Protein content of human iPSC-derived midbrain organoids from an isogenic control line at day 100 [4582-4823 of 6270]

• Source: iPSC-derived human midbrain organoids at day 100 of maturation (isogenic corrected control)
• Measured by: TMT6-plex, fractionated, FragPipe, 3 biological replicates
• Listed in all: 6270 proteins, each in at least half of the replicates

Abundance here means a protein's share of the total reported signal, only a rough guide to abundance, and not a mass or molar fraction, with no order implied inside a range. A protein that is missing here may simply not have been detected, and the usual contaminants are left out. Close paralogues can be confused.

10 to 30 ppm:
• ABCA2 [Q9BZC7]
• ADISSP [Q9GZN8]
• AGA [P20933]
• ALAS1 [P13196]
• ANKRD28 [O15084]
• ANKZF1 [Q9H8Y5]
• ARB2A [Q8WUF8]
• ARF5 [P84085]
• ARHGAP12 [Q8IWW6]
• ARHGAP28 [Q9P2N2]
• ARHGAP39 [Q9C0H5]
• ARSK [Q6UWY0]
• ATF7 [P17544]
• ATP8A1 [Q9Y2Q0]
• ATPAF1 [Q5TC12]
• BCAR1 [P56945]
• BCCIP [Q9P287]
• BLTP3A [Q6BDS2]
• C17orf75 [Q9HAS0]
• C5orf24 [Q7Z6I8]
• CAPRIN2 [Q6IMN6]
• CAVIN3 [Q969G5]
• CCDC134 [Q9H6E4]
• CCDC86 [Q9H6F5]
• CFAP418 [Q96NL8]
• CGGBP1 [Q9UFW8]
• CHD3 [Q12873]
• CHL1 [O00533]
• CLCN4 [P51793]
• CMTM3 [Q96MX0]
• CNOT11 [Q9UKZ1]
• CNOT7 [Q9UIV1]
• COL22A1 [Q8NFW1]
• COMP [P49747]
• COQ5 [Q5HYK3]
• COX15 [Q7KZN9]
• COX20 [Q5RI15]
• CPZ [Q66K79]
• CRLF3 [Q8IUI8]
• CTDSP1 [Q9GZU7]
• CXCL13 [O43927]
• DAGLB [Q8NCG7]
• DCK [P27707]
• DCTN5 [Q9BTE1]
• DDX54 [Q8TDD1]
• DGUOK [Q16854]
• DIDO1 [Q9BTC0]
• DLG3 [Q92796]
• DLG4 [P78352]
• DLG5 [Q8TDM6]
• DNAJB12 [Q9NXW2]
• DNMT3A [Q9Y6K1]
• DPT [Q07507]
• DUS2 [Q9NX74]
• DYM [Q7RTS9]
• EGFL7 [Q9UHF1]
• ELAC2 [Q9BQ52]
• ELP6 [Q0PNE2]
• ERCC1 [P07992]
• ERG28 [Q9UKR5]
• ERGIC2 [Q96RQ1]
• ERP29 [P30040]
• EXOSC8 [Q96B26]
• EXT1 [Q16394]
• EXTL3 [O43909]
• FADD [Q13158]
• FADS3 [Q9Y5Q0]
• FAM171A2 [A8MVW0]
• FBXW8 [Q8N3Y1]
• FCHO2 [Q0JRZ9]
• FGF8 [P55075]
• FHIP2A [Q5W0V3]
• FKBP14 [Q9NWM8]
• FRMD4A [Q9P2Q2]
• FZD1 [Q9UP38]
• GALNS [P34059]
• GAS6 [Q14393]
• GDAP2 [Q9NXN4]
• GGT7 [Q9UJ14]
• GNA12 [Q03113]
• GNAZ [P19086]
• GNPTG [Q9UJJ9]
• GPC3 [P51654]
• GPRASP2 [Q96D09]
• GPRC5B [Q9NZH0]
• GPX1 [P07203]
• GPX7 [Q96SL4]
• GRB10 [Q13322]
• GTF2E2 [P29084]
• HERC2 [O95714]
• HINT3 [Q9NQE9]
• HS2ST1 [Q7LGA3]
• IFNGR1 [P15260]
• IFT172 [Q9UG01]
• IGSF1 [Q8N6C5]
• INSR [P06213]
• INTS4 [Q96HW7]
• IRF3 [Q14653]
• JMJD6 [Q6NYC1]
• JUND [P17535]
• KAT7 [O95251]
• KDM3A [Q9Y4C1]
• KDM5A [P29375]
• LDAH [Q9H6V9]
• LDB1 [Q86U70]
• LMBRD1 [Q9NUN5]
• LRIG1 [Q96JA1]
• LRP6 [O75581]
• LRRC8D [Q7L1W4]
• LXN [Q9BS40]
• MAN1B1 [Q9UKM7]
• MAPK12 [P53778]
• MAST4 [O15021]
• MBTD1 [Q05BQ5]
• MED6 [O75586]
• MEGF8 [Q7Z7M0]
• MFSD10 [Q14728]
• MIB1 [Q86YT6]
• MON1B [Q7L1V2]
• MPHOSPH6 [Q99547]
• MRM3 [Q9HC36]
• MRPL3 [P09001]
• MRPL57 [Q9BQC6]
• MRPS2 [Q9Y399]
• MRPS23 [Q9Y3D9]
• MSTO1 [Q9BUK6]
• MTA3 [Q9BTC8]
• MTARC1 [Q5VT66]
• NAA35 [Q5VZE5]
• NCKIPSD [Q9NZQ3]
• NDP [Q00604]
• NEDD4 [P46934]
• NEK6 [Q9HC98]
• NGDN [Q8NEJ9]
• NHP2 [Q9NX24]
• NLRX1 [Q86UT6]
• NMNAT1 [Q9HAN9]
• NOL7 [Q9UMY1]
• NR3C1 [P04150]
• NRIP2 [Q9BQI9]
• NUB1 [Q9Y5A7]
• NUBP1 [P53384]
• OGFOD3 [Q6PK18]
• OLFM2 [O95897]
• OLFML2B [Q68BL8]
• PCDH9 [Q9HC56]
• PDE4C [Q08493]
• PEAK1 [Q9H792]
• PEX5 [P50542]
• PIK3C3 [Q8NEB9]
• PIK3R1 [P27986]
• PIP4P1 [Q86T03]
• PKN1 [Q16512]
• PLEKHA6 [Q9Y2H5]
• PLEKHF2 [Q9H8W4]
• POMGNT1 [Q8WZA1]
• POMGNT2 [Q8NAT1]
• PPP1R10 [Q96QC0]
• PPP2R5C [Q13362]
• PPP4R1 [Q8TF05]
• PRKAR1B [P31321]
• PRPF38B [Q5VTL8]
• PSME4 [Q14997]
• PSMG1 [O95456]
• PTDSS2 [Q9BVG9]
• PTGES [O14684]
• PTP4A2 [Q12974]
• Q6ZSR9 – Uncharacterized protein FLJ45252
• QRSL1 [Q9H0R6]
• RALGPS2 [Q86X27]
• RAVER1 [Q8IY67]
• REL [Q04864]
• RETREG2 [Q8NC44]
• RFX1 [P22670]
• RGL2 [O15211]
• RIMOC1 [A6NDU8]
• RIOK3 [O14730]
• RNGTT [O60942]
• RPAP1 [Q9BWH6]
• RPS19BP1 [Q86WX3]
• RSBN1 [Q5VWQ0]
• SCAMP5 [Q8TAC9]
• SCARA3 [Q6AZY7]
• SDC1 [P18827]
• SDC3 [O75056]
• SETD1A [O15047]
• SGPP1 [Q9BX95]
• SHC1 [P29353]
• SIRT1 [Q96EB6]
• SLC12A7 [Q9Y666]
• SLC9A6 [Q92581]
• SMC5 [Q8IY18]
• SNTA1 [Q13424]
• SQOR [Q9Y6N5]
• SREK1 [Q8WXA9]
• SRR [Q9GZT4]
• STON2 [Q8WXE9]
• SULF1 [Q8IWU6]
• SUMF2 [Q8NBJ7]
• SURF6 [O75683]
• TAGLN2 [P37802]
• TAP1 [Q03518]
• TAX1BP1 [Q86VP1]
• TEX264 [Q9Y6I9]
• TGFBRAP1 [Q8WUH2]
• THG1L [Q9NWX6]
• THNSL1 [Q8IYQ7]
• TIA1 [P31483]
• TIMP1 [P01033]
• TK2 [O00142]
• TLE3 [Q04726]
• TM9SF1 [O15321]
• TMX2 [Q9Y320]
• TNIP1 [Q15025]
• TNN [Q9UQP3]
• TNNC2 [P02585]
• TNNT2 [P45379]
• TOP3B [O95985]
• TOR1A [O14656]
• TRAPPC2L [Q9UL33]
• TRIP4 [Q15650]
• TRMT1 [Q9NXH9]
• TRMU [O75648]
• TRPM4 [Q8TD43]
• TSC1 [Q92574]
• TTC27 [Q6P3X3]
• UBR3 [Q6ZT12]
• UTP11 [Q9Y3A2]
• VANGL2 [Q9ULK5]
• VRK1 [Q99986]
• WBP2 [Q969T9]
• XIRP2 [A4UGR9]
• YOD1 [Q5VVQ6]
• ZC3H7A [Q8IWR0]
• ZCRB1 [Q8TBF4]
• ZEB2 [O60315]
• ZKSCAN1 [P17029]
• ZMIZ1 [Q9ULJ6]
• ZMYM4 [Q5VZL5]
• ZNF260 [Q3ZCT1]
• ZNF608 [Q9ULD9]
• ZYG11B [Q9C0D3]